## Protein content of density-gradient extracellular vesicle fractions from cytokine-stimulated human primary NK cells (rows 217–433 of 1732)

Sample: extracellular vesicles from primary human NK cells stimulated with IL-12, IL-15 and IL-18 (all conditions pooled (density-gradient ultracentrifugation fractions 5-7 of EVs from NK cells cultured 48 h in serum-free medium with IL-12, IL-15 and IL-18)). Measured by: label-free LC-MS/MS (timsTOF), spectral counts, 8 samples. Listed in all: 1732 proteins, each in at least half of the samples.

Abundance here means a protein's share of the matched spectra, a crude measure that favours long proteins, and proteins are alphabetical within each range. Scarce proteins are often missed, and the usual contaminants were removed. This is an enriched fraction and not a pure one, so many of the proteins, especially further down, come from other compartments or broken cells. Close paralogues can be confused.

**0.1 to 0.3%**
- ARPC1B [O15143]; annotated in: cytoplasm and cytoskeleton
- C4A [P0C0L4]; annotated in: secreted and synapse
- CAP1 [Q01518]; annotated in: cell membrane
- DCTN1 [Q14203]; annotated in: cytoplasm and cytoskeleton
- DDX5 [P17844]; annotated in: nucleus and nucleolus
- DHX15 [O43143]; annotated in: nucleus and nucleolus
- EIF2S3 [P41091]; annotated in: cytoplasm and cytosol
- EIF3CL/EIF3C [B5ME19]; annotated in: cytoplasm
- EIF3L [Q9Y262]; annotated in: cytoplasm
- H2AC4 [P04908]; annotated in: nucleus and chromosome
- HYOU1 [Q9Y4L1]; annotated in: endoplasmic reticulum
- IPO4 [Q8TEX9]; annotated in: cytoplasm and nucleus
- LDHA [P00338]; annotated in: cytoplasm
- PARP4 [Q9UKK3]; annotated in: cytoplasm and nucleus
- PSMC6 [P62333]; annotated in: cytoplasm and nucleus
- PSMD11 [O00231]; annotated in: nucleus and cytoplasm
- QARS1 [P47897]; annotated in: cytoplasm and cytosol
- RPS5 [P46782]; annotated in: cytoplasm and nucleus
- RUVBL1 [Q9Y265]; annotated in: nucleus and nucleoplasm
- STOM [P27105]; annotated in: cell membrane and cytoplasm
- TAGLN2 [P37802]
- TPI1 [P60174]; annotated in: cytoplasm
- TRIM28 [Q13263]; annotated in: nucleus
- YWHAZ [P63104]; annotated in: cytoplasm and melanosome

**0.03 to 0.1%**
- ABCE1 [P61221]; annotated in: cytoplasm and mitochondrion
- ABCF1 [Q8NE71]; annotated in: cytoplasm and nucleus
- ACE [P12821]; annotated in: cell membrane and cytoplasm
- AHCY [P23526]; annotated in: cytoplasm and melanosome
- AHNAK [Q09666]; annotated in: nucleus
- ANKRD44 [Q8N8A2]
- ANXA11 [P50995]; annotated in: cytoplasm and melanosome
- ANXA7 [P20073]
- AP2A1 [O95782]; annotated in: cell membrane and membrane
- APRT [P07741]; annotated in: cytoplasm
- ARF3 [P61204]; annotated in: Golgi and cytoplasm
- ARPC2 [O15144]; annotated in: cytoplasm and cytoskeleton
- ASNS [P08243]
- ATP2A2 [P16615]; annotated in: endoplasmic reticulum and sarcoplasmic reticulum membrane
- AZGP1 [P25311]; annotated in: secreted
- BANF1 [O75531]; annotated in: nucleus and chromosome
- BSG [P35613]; annotated in: melanosome and cell membrane
- BUB3 [O43684]; annotated in: nucleus and chromosome
- C3 [P01024]; annotated in: secreted and cell surface
- CA1 [P00915]; annotated in: cytoplasm
- CACNA2D1 [P54289]; annotated in: membrane and cell membrane
- CALM1 [P0DP23]; annotated in: cytoplasm and cytoskeleton
- CANX [P27824]; annotated in: endoplasmic reticulum and mitochondrion
- CAPZB [P47756]; annotated in: cytoplasm and cytoskeleton
- CBR1 [P16152]; annotated in: cytoplasm
- CD226 [Q15762]; annotated in: cell membrane
- CD44 [P16070]; annotated in: cell membrane and cell projection
- CD48 [P09326]; annotated in: cell membrane and membrane raft
- CDK1 [P06493]; annotated in: nucleus and cytoplasm
- CNOT1 [A5YKK6]; annotated in: cytoplasm and p-body
- CPNE1 [Q99829]; annotated in: nucleus and cytoplasm
- CPNE3 [O75131]; annotated in: nucleus and cytoplasm
- CTBS [Q01459]; annotated in: lysosome
- CTPS1 [P17812]; annotated in: cytoplasm and cytosol
- CTSD [P07339]; annotated in: lysosome and melanosome
- DDX1 [Q92499]; annotated in: nucleus and cytoplasm
- DDX39A [O00148]; annotated in: nucleus and cytoplasm
- DDX6 [P26196]; annotated in: cytoplasm and p-body
- DEF6 [Q9H4E7]; annotated in: cytoplasm and cell membrane
- DNAJA2 [O60884]; annotated in: membrane
- DOK2 [O60496]
- DPYSL2 [Q16555]; annotated in: cytoplasm and cytosol
- EHD4 [Q9H223]; annotated in: early endosome membrane and recycling endosome membrane
- EIF2S1 [P05198]; annotated in: cytoplasm and stress granule
- EIF3B [P55884]; annotated in: cytoplasm and stress granule
- EIF3D [O15371]; annotated in: cytoplasm
- EIF3F [O00303]; annotated in: cytoplasm
- EIF4G1 [Q04637]; annotated in: cytoplasm and nucleus
- EIF5A [P63241]; annotated in: cytoplasm and nucleus
- ELMO1 [Q92556]; annotated in: cytoplasm and cell membrane
- ESD [P10768]; annotated in: cytoplasm and cytoplasmic vesicle
- FAM120A [Q9NZB2]; annotated in: cytoplasm and cell membrane
- FARSA [Q9Y285]; annotated in: cytoplasm
- FARSB [Q9NSD9]; annotated in: cytoplasm
- FLOT1 [O75955]; annotated in: cell membrane and endosome
- GART [P22102]
- GFPT1 [Q06210]
- GNAI3 [P08754]; annotated in: cytoplasm and cell membrane
- GNAS [P63092]; annotated in: cell membrane
- GRK2 [P25098]; annotated in: cytoplasm and cell membrane
- GSN [P06396]; annotated in: cytoplasm and cytoskeleton
- GSTP1 [P09211]; annotated in: cytoplasm and mitochondrion
- GZMA [P12544]; annotated in: secreted and cytoplasmic granule
- GZMB [P10144]; annotated in: secreted and cytolytic granule
- H1-5 [P16401]; annotated in: nucleus and chromosome
- H2AX [P16104]; annotated in: nucleus and chromosome
- H3C1 [P68431]; annotated in: nucleus and chromosome
- HDAC1 [Q13547]; annotated in: nucleus
- HLA-C [P10321]; annotated in: cell membrane and endoplasmic reticulum
- HLA-DQB1 [P01920]; annotated in: cell membrane and endoplasmic reticulum
- HNRNPA1 [P09651]; annotated in: nucleus and cytoplasm
- HNRNPA2B1 [P22626]; annotated in: nucleus and nucleoplasm
- HNRNPF [P52597]; annotated in: nucleus and nucleoplasm
- HNRNPL [P14866]; annotated in: nucleus and nucleoplasm
- HP1BP3 [Q5SSJ5]; annotated in: nucleus and chromosome
- HPR [P00739]; annotated in: secreted
- HSPA9 [P38646]; annotated in: mitochondrion and nucleus
- HUWE1 [Q7Z6Z7]; annotated in: cytoplasm and nucleus
- ICAM1 [P05362]; annotated in: membrane
- ICAM3 [P32942]; annotated in: membrane
- IFNG [P01579]; annotated in: secreted
- IGF2R [P11717]; annotated in: Golgi and endosome membrane
- IGFALS [P35858]; annotated in: secreted and extracellular space
- IGLL5 [B9A064]; annotated in: secreted
- INPP5D [Q92835]; annotated in: cytoplasm and cell membrane
- IPO5 [O00410]; annotated in: cytoplasm and nucleus
- ITGA1 [P56199]; annotated in: membrane
- JAK3 [P52333]; annotated in: endomembrane system and cytoplasm
- KPNA2 [P52292]; annotated in: cytoplasm and nucleus
- LAP3 [P28838]; annotated in: cytoplasm
- LDHB [P07195]; annotated in: cytoplasm and mitochondrion
- LNPEP [Q9UIQ6]; annotated in: cell membrane and secreted
- LPXN [O60711]; annotated in: cytoplasm and cell junction
- LRCH4 [O75427]; annotated in: cell membrane
- LYN [P07948]; annotated in: cell membrane and nucleus
- MATR3 [P43243]; annotated in: nucleus
- MCAM [P43121]; annotated in: membrane
- MCM6 [Q14566]; annotated in: nucleus and chromosome
- MX1 [P20591]; annotated in: cytoplasm and endoplasmic reticulum
- MYO1C [O00159]; annotated in: cytoplasm and nucleus
- NAA15 [Q9BXJ9]; annotated in: cytoplasm and nucleus
- NAP1L1 [P55209]; annotated in: nucleus and melanosome
- NARS1 [O43776]; annotated in: cytoplasm
- NFKB1 [P19838]; annotated in: cytoplasm and nucleus
- NFKB2 [Q00653]; annotated in: nucleus and cytoplasm
- NSF [P46459]; annotated in: cytoplasm
- NSUN2 [Q08J23]; annotated in: nucleus and nucleolus
- ORM1 [P02763]; annotated in: secreted
- PA2G4 [Q9UQ80]; annotated in: cytoplasm and nucleus
- PARP14 [Q460N5]; annotated in: nucleus and cytoplasm
- PCBP1 [Q15365]; annotated in: nucleus and cytoplasm
- PDIA4 [P13667]; annotated in: endoplasmic reticulum and melanosome
- PECAM1 [P16284]; annotated in: cell membrane and membrane raft
- PFAS [O15067]; annotated in: cytoplasm
- PFKL [P17858]; annotated in: cytoplasm
- PFN1 [P07737]; annotated in: cytoplasm and cytoskeleton
- PGD [P52209]; annotated in: cytoplasm
- PHGDH [O43175]
- PI16 [Q6UXB8]; annotated in: secreted
- PI4KA [P42356]; annotated in: cytoplasm and cell membrane
- PLTP [P55058]; annotated in: secreted and nucleus
- PPP2CB [P62714]; annotated in: cytoplasm and nucleus
- PRDX1 [Q06830]; annotated in: cytoplasm and melanosome
- PRDX6 [P30041]; annotated in: cytoplasm and lysosome
- PRKAR1A [P10644]; annotated in: cell membrane
- PRMT1 [Q99873]; annotated in: nucleus and nucleoplasm
- PRPF19 [Q9UMS4]; annotated in: nucleus and nucleoplasm
- PSMD1 [Q99460]
- PSMD7 [P51665]
- PTPN6 [P29350]; annotated in: cytoplasm and nucleus
- PYGB [P11216]
- RAB1B [Q9H0U4]; annotated in: cytoplasm and membrane
- RAB5C [P51148]; annotated in: cell membrane and early endosome membrane
- RAN [P62826]; annotated in: nucleus and cytoplasm
- RAP1BL [A6NIZ1]; annotated in: cell membrane and cytoplasm
- RECQL [P46063]; annotated in: nucleus
- RFTN1 [Q14699]; annotated in: cell membrane and cytoplasm
- RHOA [P61586]; annotated in: cell membrane and cytoplasm
- RHOG [P84095]; annotated in: cell membrane
- RPA1 [P27694]; annotated in: nucleus and pml body
- RPL10 [P27635]; annotated in: cytoplasm
- RPL12 [P30050]; annotated in: cytoplasm
- RPL30 [P62888]; annotated in: cytoplasm
- RPL7 [P18124]; annotated in: cytoplasm
- RPL7A [P62424]; annotated in: cytoplasm
- RPL9 [P32969]; annotated in: cytoplasm
- RPLP1 [P05386]
- RPS12 [P25398]; annotated in: cytoplasm and nucleus
- RPS14 [P62263]; annotated in: cytoplasm and nucleus
- RPS17 [P08708]; annotated in: cytoplasm and nucleus
- RPS2 [P15880]; annotated in: cytoplasm and nucleus
- RPS27A [P62979]; annotated in: cytoplasm and nucleus
- RPS3 [P23396]; annotated in: cytoplasm and nucleus
- RPS3A [P61247]; annotated in: cytoplasm and nucleus
- RPS8 [P62241]; annotated in: cytoplasm and membrane
- RRM1 [P23921]; annotated in: cytoplasm
- RTCB [Q9Y3I0]; annotated in: nucleus and cytoplasm
- RUVBL2 [Q9Y230]; annotated in: nucleus and nucleoplasm
- SBF1 [O95248]; annotated in: cytoplasm and perinuclear region
- SDCBP [O00560]; annotated in: cell junction and focal adhesion
- SEC23B [Q15437]; annotated in: cytoplasmic vesicle and copii-coated vesicle membrane
- SEPTIN1 [Q8WYJ6]; annotated in: cytoplasm and cytoskeleton
- SEPTIN2 [Q15019]; annotated in: cytoplasm and cytoskeleton
- SEPTIN6 [Q14141]; annotated in: cytoplasm and cytoskeleton
- SEPTIN7 [Q16181]; annotated in: cytoplasm and chromosome
- SEPTIN9 [Q9UHD8]; annotated in: cytoplasm and cytoskeleton
- SH3BP1 [Q9Y3L3]; annotated in: cell projection and cell junction
- SHMT2 [P34897]; annotated in: mitochondrion and cytoplasm
- SLC1A4 [P43007]; annotated in: membrane and melanosome
- SMC2 [O95347]; annotated in: nucleus and cytoplasm
- SRP68 [Q9UHB9]; annotated in: cytoplasm and nucleus
- STAT3 [P40763]; annotated in: cytoplasm and nucleus
- STK10 [O94804]; annotated in: cell membrane
- STRAP [Q9Y3F4]; annotated in: cytoplasm and nucleus
- STXBP2 [Q15833]
- SUPT16H [Q9Y5B9]; annotated in: nucleus and chromosome
- TAP1 [Q03518]; annotated in: endoplasmic reticulum
- TMOD3 [Q9NYL9]; annotated in: cytoplasm and cytoskeleton
- TOP1 [P11387]; annotated in: nucleus and nucleolus
- TOP2A [P11388]; annotated in: cytoplasm and nucleus
- TUBB4B [P68371]; annotated in: cytoplasm and cytoskeleton
- TUBG1 [P23258]; annotated in: cytoplasm and cytoskeleton
- TYMP [P19971]
- UFL1 [O94874]; annotated in: endoplasmic reticulum and cytoplasm
- UNC45A [Q9H3U1]; annotated in: cytoplasm and perinuclear region
- USP5 [P45974]; annotated in: cytoplasm and stress granule
- UTRN [P46939]; annotated in: postsynaptic cell membrane and cytoplasm
- VASN [Q6EMK4]; annotated in: membrane and secreted
- VASP [P50552]; annotated in: cytoplasm and cytoskeleton
- XPO7 [Q9UIA9]; annotated in: cytoplasm and nucleus
- YARS1 [P54577]; annotated in: cytoplasm and nucleus
- YWHAH [Q04917]
- YWHAQ [P27348]; annotated in: cytoplasm